== 3-Methylglutaconic acid ==

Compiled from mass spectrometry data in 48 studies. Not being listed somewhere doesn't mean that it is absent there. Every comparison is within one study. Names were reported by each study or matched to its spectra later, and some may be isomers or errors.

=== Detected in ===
• blood plasma (Homo sapiens)	11 studies
• blood serum (Mus musculus)	7 studies
• blood serum (Homo sapiens)	5 studies
• feces (Homo sapiens)	4 studies
• blood plasma (Mus musculus)	3 studies
• feces (Mus musculus)	3 studies
• skeletal muscle (Bos taurus)	2 studies
• urine (Homo sapiens)	2 studies
• right ventricle (Rattus norvegicus)	2 studies
• feces (microbial community with Homo sapiens)	2 studies
• edible part (Allium sativum)	1 study
• edible part (Beta vulgaris)	1 study
• MDCK cells (Canis lupus familiaris)	1 study
• edible part (Cicer arietinum)	1 study
• edible part (Glycine max)	1 study
• blood serum (Homo sapiens with Plasmodium falciparum)	1 study
• fallopian tube epithelial cells (Homo sapiens)	1 study
• ovarian cancer cells (Homo sapiens)	1 study
• cerebrospinal fluid (Homo sapiens)	1 study
• cerebellum (Homo sapiens)	1 study
• iPSC-derived forebrain neurons (Homo sapiens)	1 study
• edible part (Lactuca sativa)	1 study
• urine (Mus musculus)	1 study
• urine (Mus musculus with Bacteroides thetaiotaomicron with Collinsella aerofaciens with Eubacterium rectale with Parabacteroides distasonis with Edwardsiella tarda)	1 study
• urine (Mus musculus with Bacteroides thetaiotaomicron with Collinsella aerofaciens with Eubacterium rectale with Parabacteroides distasonis with Edwardsiella tarda with Clostridium sporogenes)	1 study
• urine (Mus musculus with Bacteroides thetaiotaomicron)	1 study
• urine (Mus musculus with Clostridium sporogenes)	1 study
• cecal contents (Mus musculus with Anaerostipes sp.)	1 study
• cecal contents (Mus musculus with Citrobacter portucalensis)	1 study
• feces (Mus musculus with Anaerostipes sp.)	1 study
• feces (Mus musculus with Citrobacter portucalensis)	1 study
• blood serum (Mus musculus with Citrobacter portucalensis)	1 study
• blood plasma (Mus musculus with Plasmodium chabaudi)	1 study
• cultured kidney cells (Mus musculus)	1 study
• cecal contents (Mus musculus)	1 study
• extensor digitorum longus muscle (Mus musculus)	1 study
• soleus muscle (Mus musculus)	1 study
• lung tumor-derived cell lines (Mus musculus)	1 study
• edible part (Musa acuminata)	1 study
• edible part (Ocimum basilicum)	1 study
• edible part (Olea europaea)	1 study
• edible part (Prunus persica)	1 study
• hippocampus (Rattus norvegicus)	1 study
• blood plasma (Rattus norvegicus)	1 study
• edible part (Solanum tuberosum)	1 study
• blood plasma (Sorex araneus)	1 study
• edible part (Spinacia oleracea)	1 study
• edible part (Zea mays)	1 study

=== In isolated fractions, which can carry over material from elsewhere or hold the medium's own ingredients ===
• lymphoblastoid cell lines, culture medium (Homo sapiens)	1 study
• cultured cells, culture medium (Veillonella parvula)	1 study

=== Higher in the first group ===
• STZ plus high-fat diet (STAM) vs control at 4 weeks of age [serum of male C57BL/6 STAM-model mice at 4 weeks of age]: 1.5-fold (n=5)
• STZ plus high-fat diet (STAM) vs control at 7 weeks of age [serum of male C57BL/6 STAM-model mice at 7 weeks of age]: 1.7-fold (n=5)
• ad libitum vs isocaloric feeding, both non-cachectic C26 [serum of adult male CD2F1 mice bearing C26 colon carcinoma tumors]: 2-fold (n=10)

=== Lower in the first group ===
• specific-pathogen-free microbiota vs germ-free [feces of adult C57BL/6 mice]: 2.1-fold (n=6)